## T-complex protein 1 subunit eta (CCT7), Sus scrofa [D0G0C9]

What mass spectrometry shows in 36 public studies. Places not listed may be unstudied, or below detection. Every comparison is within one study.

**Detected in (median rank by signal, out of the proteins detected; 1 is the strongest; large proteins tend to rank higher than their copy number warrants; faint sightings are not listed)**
* pituitary gland: rank 190 of 6400 (1 study)
* peripheral blood mononuclear cells: rank 160 of 2800 (1 study)
* granulosa cells: rank 180 of 3700 (2 studies, 92 to 280)
* pancreatic ductal organoids: rank 330 of 8300 (1 study)
* endometrium: rank 270 of 5100 (1 study)
* sperm: rank 160 of 1500 (2 studies, 120 to 200)
* jejunum (Sus scrofa domesticus with Porcine epidemic diarrhea virus): rank 200 of 1300 (1 study)
* right atrium: rank 400 of 5200 (1 study)
* left atrium: rank 410 of 5200 (1 study)
* anterior pituitary cells: rank 460 of 6400 (1 study)
* sperm: rank 240 of 1700 (1 study)
* airway leukocytes: rank 300 of 2400 (1 study)
* left ventricle: rank 440 of 5000 (1 study)
* lung: rank 320 of 2400 (1 study)
* jejunum: rank 240 of 1300 (1 study)
* lung lower lobe: rank 370 of 3200 (1 study)
* right ventricle: rank 490 of 5000 (1 study)
* lung upper lobe: rank 380 of 2900 (1 study)
* cerebral cortex: rank 500 of 4600 (1 study)
* liver: rank 450 of 3700 (2 studies, 380 to 530)
* caudate nucleus: rank 550 of 5100 (1 study)
* artery: rank 360 of 2100 (1 study)
* kidney: rank 470 of 3300 (1 study)
* IPEC-J2 cells (Sus scrofa with Salmonella enterica): rank 370 of 2100 (1 study)
* small intestine submucosa: rank 300 of 1300 (1 study)
* pancreas: rank 700 of 6500 (2 studies, 540 to 860)
* IPEC-J2 cells: rank 420 of 2000 (1 study)
* ileum: rank 530 of 3300 (1 study)
* stomach pylorus: rank 540 of 3000 (1 study)
* duodenum: rank 580 of 3500 (1 study)
* vocal fold: rank 420 of 1600 (1 study)
* breast: rank 500 of 2200 (1 study)
* longissimus dorsi muscle: rank 810 of 5100 (1 study)
* glomerulus: rank 450 of 1400 (1 study)
* jejunum: rank 730 of 3500 (1 study)
* lung: rank 900 of 4600 (1 study)
* skeletal muscle: rank 620 of 1900 (2 studies, 480 to 750)
* oocytes: rank 610 of 1700 (1 study)
* heart: rank 770 of 2400 (1 study)
* heart left ventricle: rank 790 of 2400 (2 studies, 590 to 990)
* proximal colon: rank 1100 of 3500 (1 study)
* cecum: rank 1300 of 3500 (1 study)
* fermented sausage (Sus scrofa with Lactococcus lactis): rank 960 of 1900 (1 study)
* distal colon: rank 1300 of 3200 (1 study)

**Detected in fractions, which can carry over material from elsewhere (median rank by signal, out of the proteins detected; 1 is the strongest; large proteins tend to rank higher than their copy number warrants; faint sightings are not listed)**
* liver, microsomes: rank 170 of 1600 (1 study)
* artery, decellularized extracellular matrix: rank 320 of 2400 (1 study)
* liver, microsomes: rank 320 of 1800 (1 study)
* liver, cytosol: rank 300 of 1300 (1 study)
* kidney, cytosol: rank 380 of 1600 (1 study)
* gastric parietal cells, tubulovesicles: rank 670 of 2400 (1 study)